**Protein content of adult zebrafish medulla oblongata (bottom-up, label-free) [1-292 of 585]**

The medulla oblongata, the hindbrain region that joins the brain to the spinal cord, was hand-dissected from frozen brains of adult male zebrafish and pooled across five fish. Proteins were digested and analysed by capillary zone electrophoresis–tandem mass spectrometry. The medulla carries many long myelinated fibre tracts.

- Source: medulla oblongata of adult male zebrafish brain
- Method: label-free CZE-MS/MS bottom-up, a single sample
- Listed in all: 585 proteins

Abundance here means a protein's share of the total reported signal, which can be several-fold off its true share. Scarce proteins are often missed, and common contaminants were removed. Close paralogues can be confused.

Ependymin (epd): 130000 ppm; Hemoglobin subunit alpha (hbaa1): 53000 ppm; Alpha globin-like (si:ch211-5k11.8): 39000 ppm; creatine kinase (ckbb): 33000 ppm; Tubulin alpha chain (tuba1c): 30000 ppm; Myelin basic protein (mbpa): 30000 ppm; Actin, cytoplasmic 2 (actbb): 29000 ppm; Myelin protein P0 isoform X1 (mpz): 29000 ppm; Hemoglobin subunit beta-2 (ba2): 23000 ppm; CD59 molecule (CD59 blood group) (cd59): 22000 ppm; Tubulin beta chain (tubb4b): 20000 ppm; ELKS/Rab6-interacting/CAST family member 1 isoform X9 (erc1b): 19000 ppm; Short chain dehydrogenase/reductase (dhrs12la): 18000 ppm; Neurofilament medium chain a (nefma): 15000 ppm; Glial fibrillary acidic protein (gfap): 13000 ppm; Fructose-bisphosphate aldolase C-B (aldocb): 11000 ppm; Glyceraldehyde-3-phosphate dehydrogenase 2 (gapdh-2): 9600 ppm; Neurofilament light polypeptide (neff1): 8900 ppm; Histone H2B (ano9a): 8300 ppm; Sodium/potassium-transporting ATPase subunit alpha (atp1a1b): 8000 ppm; Large ribosomal subunit protein uL22 (rpl17): 7800 ppm; ATP synthase subunit beta (atp5f1b): 7200 ppm; Glutamine synthetase (glula): 7100 ppm; Histone H3-like (LOC570405): 7100 ppm; Tubulin beta chain (fj33a08): 6400 ppm; Protein S100-B (s100b): 6200 ppm.
Sodium/potassium-transporting ATPase subunit alpha (atp1a3a): 6000 ppm; Tubulin alpha chain (tuba2): 5700 ppm; Thymosin beta (tmsb4x): 5200 ppm; 14-3-3 protein beta/alpha-A (ywhaba): 5200 ppm; Myelin basic protein (mbpb): 5000 ppm; phosphopyruvate hydratase (eno1a): 4900 ppm; ADP/ATP translocase (slc25a5): 4900 ppm; Tubulin beta chain (tubb2b): 4900 ppm; Apolipoprotein A-I precursor (apoa1b): 4700 ppm; Pyruvate kinase (pkma): 4300 ppm; Peptidyl-prolyl cis-trans isomerase (ppiab): 4000 ppm; Neurofilament light polypeptide-like (nefla): 3900 ppm; Histone H2AX (h2ax): 3900 ppm; Hemopexin (hpx): 3800 ppm; Neurofilament medium chain b (nefmb): 3800 ppm; IQ domain-containing protein E (iqce): 3800 ppm; Tubulin beta chain (tubb1): 3800 ppm; Gap junction alpha-1 protein (gja1): 3700 ppm; Syntaxin-1B (stx1b): 3600 ppm; ATP synthase subunit alpha (atp5fa1): 3500 ppm; ATP synthase-coupling factor 6, mitochondrial (atp5pf): 3500 ppm; Brain-type fatty acid-binding protein (fabp7a): 3300 ppm; Cofilin-1 (cfl1): 3300 ppm; Heat shock cognate 71 kDa protein (hspa8): 3300 ppm; Syntaxin-binding protein 6 (stxbp6l): 3200 ppm; phosphopyruvate hydratase (eno2): 3200 ppm.
Tubulin beta chain (tubb2): 3100 ppm; Phosphoglycerate mutase (pgam1b): 3000 ppm; 14-3-3 protein gamma-1 (ywhag1): 2900 ppm; Collapsin response mediator protein 2 (dpysl2b): 2900 ppm; Neurofilament, light polypeptide (nefl): 2900 ppm; Sodium/potassium-transporting ATPase subunit beta (atp1b4): 2800 ppm; Sodium/potassium-transporting ATPase subunit alpha (atp1a3b): 2800 ppm; Hemoglobin, beta adult 2 (hbba2): 2800 ppm; Glycoprotein M6Ab (gpm6ab): 2800 ppm; Amino acid transporter (slc1a2b): 2700 ppm; Glucose-6-phosphate isomerase (gpia): 2700 ppm; Tubulin beta chain (tubb4bl): 2600 ppm; Malate dehydrogenase (mdh2): 2600 ppm; Isocitrate dehydrogenase (idh2): 2600 ppm; ATP synthase subunit d, mitochondrial (atp5pd): 2500 ppm; Synaptic vesicle membrane protein VAT-1 homolog (vat1): 2500 ppm; Protein MGARP isoform 2 (mgarpa): 2400 ppm; CD59 glycoprotein isoform X1 (si:ch211-286c4.6): 2400 ppm; Cytochrome c oxidase subunit (cox6b1): 2300 ppm; Sodium/potassium-transporting ATPase subunit beta (atp1b1b): 2300 ppm; Synaptosomal-associated protein 25-A (snap25a): 2300 ppm; ATPase inhibitor B, mitochondrial (atp5if1b): 2100 ppm; gamma-glutamylcyclotransferase (ggctb): 2100 ppm; Guanine nucleotide-binding protein G(I)/G(S)/G(T) subunit beta-1 (gnb1): 2100 ppm; creatine kinase (ckmt1): 2100 ppm; Claudin (cldnk): 2100 ppm.
Syntaxin-binding protein 1 (stxbp1a): 2100 ppm; DMalpha2b (plp1b): 2000 ppm; Histone H2A (si:ch73-368j24.13): 2000 ppm; Cytochrome c oxidase subunit 4 (cox4i1): 2000 ppm; Collapsin response mediator protein 5.1 (dpysl5a): 2000 ppm; L-lactate dehydrogenase B-A chain (ldhba): 2000 ppm; Malate dehydrogenase (mdh1aa): 2000 ppm; Stathmin (stmn1b): 1900 ppm; Apolipoprotein A-II (apoa2): 1800 ppm; calcium/calmodulin-dependent protein kinase (camk2b1): 1800 ppm; Aconitate hydratase, mitochondrial (aco2): 1700 ppm; Alpha-1,4 glucan phosphorylase (pygmb): 1600 ppm; Calcium-transporting ATPase (atp2b3b): 1600 ppm; Cytochrome c oxidase subunit 5B, mitochondrial (cox5ba): 1600 ppm; calcium/calmodulin-dependent protein kinase (camk2b): 1600 ppm; Vesicle-associated membrane protein 2 (vamp2): 1600 ppm; Solute carrier family 25 member 3 (slc25a3b): 1600 ppm; Synuclein, gamma b (Breast cancer-specific protein 1) isoform X1 (sncgb): 1600 ppm; Cytochrome c (cyc): 1500 ppm; Transporter (slc6a11b): 1500 ppm; Serotransferrin (tfa): 1500 ppm; Calpain 2, (M/II) large subunit b (capn2b): 1500 ppm; ATP synthase subunit f, mitochondrial (atp5mf): 1400 ppm; Cytochrome c oxidase subunit 5A, mitochondrial (cox5ab): 1400 ppm; Voltage-dependent anion-selective channel protein 3 isoform X3 (vdac3): 1400 ppm; Myelin-associated glycoprotein (mag): 1400 ppm.
Glutathione S-transferase rho (gstr): 1400 ppm; Elongation factor 1-alpha (eef1a1a): 1300 ppm; Triosephosphate isomerase B (tpi1b): 1300 ppm; Fructose-bisphosphate aldolase (aldoaa): 1300 ppm; Rab GDP dissociation inhibitor (gdi1): 1300 ppm; Vimentin (vim): 1300 ppm; Aspartate aminotransferase (got1): 1300 ppm; Ubiquitin carboxyl-terminal hydrolase (uchl1): 1300 ppm; Superoxide dismutase [Cu-Zn] (sod1): 1300 ppm; Acbd7 protein (acbd7): 1300 ppm; phosphopyruvate hydratase (eno1b): 1300 ppm; Dihydropyrimidinase-related protein 3 (dpysl3): 1300 ppm; Intermediate filament protein-like (neff2): 1200 ppm; Aspartate aminotransferase (got2b): 1200 ppm; Peptidyl-prolyl cis-trans isomerase (ppiaa): 1200 ppm; 14-3-3 protein beta/alpha-B (ywhabb): 1200 ppm; 14-3-3 protein gamma-1 (ywhag2): 1200 ppm; Hemoglobin, alpha adult 2 (hbaa2): 1200 ppm; ATP synthase subunit b (atp5pb): 1200 ppm; Histone H1-like (si:ch211-113a14.18): 1200 ppm; hexokinase (hk1): 1200 ppm; Neuroplastin a (nptna): 1100 ppm; Cytochrome c oxidase subunit 2 (mt-co2): 1100 ppm; creatine kinase (ckmb): 1100 ppm; V-type proton ATPase subunit G (atp6v1g1): 1100 ppm; Unconventional myosin-Va isoform X3 (myo5aa): 1100 ppm.
Calmodulin (calm1a): 1100 ppm; Galectin (lgals2a): 1100 ppm; Guanine nucleotide binding protein (G protein), alpha activating activity polypeptide O (gnao1a): 1100 ppm; Glutamine synthetase (glulb): 1100 ppm; Nucleoside diphosphate kinase (nme2b.2): 1100 ppm; ATP synthase subunit O, mitochondrial (atp5po): 1100 ppm; Vdac2 protein (vdac2): 1100 ppm; Vesicle-fusing ATPase (nsfa): 1000 ppm; Histone H1-like (histh1l1): 1000 ppm; Phosphoglycerate kinase (pgk1): 1000 ppm; Cytochrome b-c1 complex subunit 1, mitochondrial (uqcrc1): 1000 ppm; Peroxiredoxin-2 (prdx2): 1000 ppm; Cytochrome c oxidase subunit (cox6a1): 1000 ppm; Cytochrome c oxidase subunit 6C (cox6c): 1000 ppm; Cytochrome b-c1 complex subunit 6 (uqcrh): 1000 ppm; Apolipoprotein A-Ia (apoa1a): 1000 ppm; Cytochrome c oxidase subunit 5A, mitochondrial (cox5aa): 1000 ppm; Endophilin-A1 (sh3gl2a): 1000 ppm; Tropomyosin 3 (tpm3): 980 ppm; Cold inducible RNA binding protein (cirbpa): 980 ppm; Clathrin heavy chain (cltcb): 970 ppm; Pyruvate dehydrogenase E1 component subunit alpha (pdha1a): 960 ppm; Metallothionein-2 (mt2/mt): 960 ppm; Internexin neuronal intermediate filament protein, alpha b (inab): 960 ppm; MICOS complex subunit MIC10 (micos10): 960 ppm; F-box only protein 2 (fbxo2): 960 ppm.
Dihydropyrimidinase-related protein 2 (dpysl2a): 950 ppm; Carbonic anhydrase (cahz): 950 ppm; 60 kDa heat shock protein, mitochondrial (hspd1): 950 ppm; ATPase inhibitor A, mitochondrial (atp5if1a): 950 ppm; Triosephosphate isomerase A (tpi1a): 940 ppm; Tyrosine 3-monooxygenase/tryptophan 5-monooxygenase activation protein, beta polypeptide like (ywhabl): 920 ppm; Reticulon (rtn1b): 920 ppm; Rho-related GTP-binding protein RhoA-C (rhoac/rhoaa/rhoab/…): 910 ppm; ATP synthase subunit e, mitochondrial (atp5meb): 900 ppm; Heat shock protein HSP 90-beta (hsp90ab1): 880 ppm; Vacuolar proton pump subunit B (atp6v1b2): 880 ppm; Tubulin polymerization-promoting protein family member 2 (tppp2): 860 ppm; Synapsin I (syn1): 860 ppm; High mobility group nucleosomal-binding domain 2 (hmgn2): 850 ppm; 14-3-3 protein theta (ywhaqb): 840 ppm; Tyrosine 3-monooxygenase/tryptophan 5-monooxygenase activation protein, epsilon polypeptide 2 (ywhae2): 840 ppm; Ube2n protein (ube2na): 840 ppm; Synaptophysin (sypa): 840 ppm; Alpha II-spectrin (sptan1): 830 ppm; Pyruvate dehydrogenase E1 component subunit beta (pdhb): 820 ppm; Serine (Or cysteine) proteinase inhibitor, clade A (Alpha-1 antiproteinase, antitrypsin), member 1 (serpina1): 810 ppm; L-lactate dehydrogenase A chain (ldha): 800 ppm; glutamate dehydrogenase (glud1b): 780 ppm; Clathrin coat assembly protein AP180 isoform X1 (snap91b): 780 ppm; Vdac1 protein (vdac1): 780 ppm; Citrate synthase, mitochondrial (cs): 750 ppm.
Reticulon (rtn3): 740 ppm; Dynamin-2 (dnm3b): 730 ppm; Aggrecan core protein isoform X2 (acanb): 690 ppm; Ndrg family member 3a (ndrg3a): 680 ppm; Calcium-transporting ATPase (atp2b1a): 680 ppm; Parvalbumin (pvalb6): 670 ppm; Calretinin (calb2a): 670 ppm; Syntaxin-binding protein 1 (stxbp1b): 660 ppm; Microtubule-associated protein (maptb): 660 ppm; Aspartate aminotransferase, mitochondrial (got2a): 660 ppm; Si:ch211-113g11.6 isoform X1 (si:ch211-113g11.6): 650 ppm; Succinate dehydrogenase [ubiquinone] flavoprotein subunit, mitochondrial (sdha): 650 ppm; 14-3-3 protein eta (ywhah): 650 ppm; Complex III subunit 9 (uqcr10): 650 ppm; Adenylyl cyclase-associated protein (cap1): 640 ppm; Sodium/potassium-transporting ATPase subunit alpha (atp1a1a.1): 640 ppm; Protein NipSnap homolog 2 (nipsnap2): 640 ppm; Tubulin alpha chain (si:ch211-114n24.6): 630 ppm; Neurofilament medium polypeptide isoform X2 (LOC567924): 620 ppm; Clathrin light chain (clta): 620 ppm; Cell adhesion molecule CEACAM5 isoform X9 (LOC103911757): 610 ppm; Zwilling (zwi): 610 ppm; Gnb1l protein (gnb1b): 610 ppm; 10 kDa heat shock protein, mitochondrial isoform 2 (hspe1): 610 ppm; H(+)-transporting two-sector ATPase (atp6v1aa): 600 ppm; Glycerol-3-phosphate dehydrogenase (gpd1b): 600 ppm.
H1.0 linker histone (h1-0): 580 ppm; F-box only protein 50 (nccrp1): 580 ppm; Glutathione S-transferase (gstp1.2): 580 ppm; Spectrin beta chain (sptbn1): 580 ppm; Histidine triad nucleotide-binding protein 1 (hint1): 570 ppm; Si:dkey-276j7.1 (si:dkey-276j7.1): 570 ppm; Cytochrome b-c1 complex subunit 7 (uqcrb): 570 ppm; Cytochrome c oxidase subunit NDUFA4 (ndufa4): 570 ppm; Synaptotagmin (LOC559637): 570 ppm; Heat shock protein 90, alpha (cytosolic), class A member 1, tandem duplicate 2 (hsp90aa1.2): 560 ppm; Potassium/chloride cotransporter kcc2 (slc12a5b): 560 ppm; Tubulin beta chain (tubb5): 560 ppm; 14-3-3 protein epsilon (ywhae1): 550 ppm; Actin alpha cardiac muscle 1a (actc1a): 550 ppm; Anion exchange protein (slc4a4a): 540 ppm; Sodium/potassium-transporting ATPase subunit beta (atp1b3b): 540 ppm; Complexin 2 (LOC563082): 540 ppm; Dynein heavy chain 11, axonemal (LOC567790): 540 ppm; Microtubule-associated protein 1Ab (map1ab): 530 ppm; Microtubule-associated protein (map4l): 530 ppm; Eukaryotic translation initiation factor 5A-1 (eif5a): 520 ppm; Ceruloplasmin (cp): 520 ppm; Dihydropyrimidinase-like 4 (dpysl4): 520 ppm; Tkt protein (tktb): 520 ppm; Sidoreflexin (zgc:158660): 520 ppm; peptidylprolyl isomerase (fkbp1aa): 510 ppm.
Protein NDRG2 (ndrg2): 490 ppm; Fatty acid-binding protein 3, muscle and heart (fabp3): 490 ppm; Ras-related protein Rap-1b (rap1b): 480 ppm; ATP synthase membrane subunit K, mitochondrial (atp5md): 470 ppm; Synaptophysin b (sypb): 470 ppm; Dihydrolipoyl dehydrogenase (dldh): 470 ppm; ATP synthase F1 subunit epsilon (atp5f1e): 470 ppm; 40S ribosomal protein S15 (rps15): 470 ppm; DMbeta1 (gpm6aa): 470 ppm; Fetuin B (fetub): 460 ppm; ATP-dependent 6-phosphofructokinase (pfkpa): 460 ppm; Peripherin (prph): 460 ppm; Synaptic vesicle glycoprotein 2A (sv2a): 460 ppm; AP-2 complex subunit alpha (ap2a1): 460 ppm; DnaJ (Hsp40) homolog, subfamily C, member 5aa (dnajc5aa): 460 ppm; Cytochrome b-c1 complex subunit 8 (uqcrq): 450 ppm; Cytochrome c oxidase subunit 7A2-like, mitochondrial (cox7a2l): 450 ppm; Cold-inducible RNA-binding protein isoform 1 (cirbpb): 450 ppm; NADH-cytochrome b5 reductase (cyb5r3): 450 ppm; Sarcolemma associated protein b isoform X1 (slmapb): 440 ppm; proton-translocating NAD(P)(+) transhydrogenase (nnt): 440 ppm; Tubulin alpha chain (tuba1b): 440 ppm; Peroxiredoxin-5 (prdx5): 440 ppm; Prothymosin alpha-A (ptmaa): 440 ppm; ATP synthase subunit gamma (atp5f1c): 430 ppm; Basigin (bsg): 430 ppm.
ATP synthase subunit e, mitochondrial (atp5mea): 430 ppm; glutathione transferase (gstm): 430 ppm; Heat shock 70 kDa protein 4L (hspa4l): 430 ppm; Complexin 2 (cplx2a): 420 ppm; Transporter (slc6a1b): 420 ppm; GLI pathogenesis-related 2,-like (glipr2l): 420 ppm; 60S ribosomal protein L4 (rpl4): 410 ppm; Adenylate kinase isoenzyme 1 (ak1): 410 ppm; Breast carcinoma-amplified sequence 1 isoform X11 (sb:cb604): 410 ppm; ATP-dependent 6-phosphofructokinase (pfklb): 410 ppm; Isocitrate dehydrogenase (idh1): 410 ppm; Tubulin polymerization-promoting protein (LOC100333482): 410 ppm; Protein kinase C and casein kinase substrate in neurons 1a (pacsin1a): 400 ppm; Gelsolin (gsna): 400 ppm; Myc box-dependent-interacting protein 1-like isoform X4 (LOC563561): 400 ppm; ATP synthase subunit (atp5l): 400 ppm; Pyridoxal kinase (pdxka): 390 ppm; Cytochrome b-c1 complex subunit Rieske, mitochondrial (uqcrfs1): 390 ppm; Glutamine amidotransferase-like class 1 domain-containing protein 3, mitochondrial (gatd3): 390 ppm; Vesicle-associated membrane protein-associated protein B/C isoform X1 (vapb): 390 ppm; Peptidyl-prolyl cis-trans isomerase (pin1): 390 ppm; Zgc:123103 (zgc:123103): 390 ppm; Sodium/potassium-transporting ATPase subunit beta (atp1b2a): 390 ppm; ATP-sensitive inward rectifier potassium channel 10 (LOC100329607): 390 ppm; High mobility group AT-hook 1a (hmga1a): 380 ppm; H(+)-transporting two-sector ATPase (atp6v1ab): 380 ppm.
Tubulin alpha chain (tuba8l4): 380 ppm; Cell division control protein 42 homolog (cdc42): 380 ppm; NCAM (ncam1a): 380 ppm; Ubiquitin-ribosomal protein eS31 fusion protein (rps27a): 360 ppm; Thioredoxin (TXN): 360 ppm; RAB5C, member RAS oncogene family (rab5c): 360 ppm.

Myelin proteins (myelin basic protein, myelin protein P0) and neurofilament chains rank high, as does the astrocyte marker GFAP, which fits a region rich in white matter. In fish, P0 is part of central as well as peripheral myelin. Hemoglobin, apolipoprotein A-I and hemopexin come from blood and plasma in the tissue.